Title: Os02g0641800, DEAD-box ATP-dependent RNA helicase 8, Oryza sativa

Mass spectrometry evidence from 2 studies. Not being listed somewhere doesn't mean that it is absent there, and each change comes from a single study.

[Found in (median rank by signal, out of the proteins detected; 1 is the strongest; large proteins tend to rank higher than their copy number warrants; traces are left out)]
- seed	#2900 of 6000 (1 study)
- leaf	#4100 of 7000 (2 studies, 3400 to 4900)

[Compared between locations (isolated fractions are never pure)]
- Oryza sativa; seed vs leaf: 2x higher (n=3)